== pmfD (Chaperone protein PmfD), Proteus mirabilis ==

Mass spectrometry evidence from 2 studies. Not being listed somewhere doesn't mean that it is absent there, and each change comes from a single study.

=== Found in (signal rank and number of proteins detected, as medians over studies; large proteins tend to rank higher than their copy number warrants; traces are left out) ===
biofilm (Proteus mirabilis with Escherichia coli with Enterococcus faecalis) — no. 760 of 5700 (1 study)
biofilm (Proteus mirabilis with Enterococcus faecalis) — no. 780 of 5000 (1 study)
biofilm (Proteus mirabilis with Escherichia coli) — no. 840 of 5300 (1 study)
cultured cells — no. 710 of 1700 (1 study)